**Keratin, type I cytoskeletal 18-like (LOC106583606) in Salmo salar**

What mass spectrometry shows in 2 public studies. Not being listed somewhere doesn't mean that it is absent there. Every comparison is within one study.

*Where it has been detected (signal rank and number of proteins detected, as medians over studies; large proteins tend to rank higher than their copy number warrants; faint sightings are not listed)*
pituitary gland — #78 of 9400 (1 study)
cerebellum — #220 of 9300 (1 study)
optic tectum — #260 of 9400 (1 study)
medulla oblongata — #560 of 9100 (1 study)
skin mucus — #270 of 860 (1 study)